# hxk-1 – Phosphotransferase in Caenorhabditis elegans [Q19440]

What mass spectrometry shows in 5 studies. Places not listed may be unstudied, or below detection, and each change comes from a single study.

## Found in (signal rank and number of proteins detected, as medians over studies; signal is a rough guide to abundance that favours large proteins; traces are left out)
whole body: no. 2600 of 5100 (2 studies, 2100 to 3200)
whole organism: no. 2700 of 4700 (2 studies, 2400 to 2900)
young adult: no. 3300 of 5400 (1 study)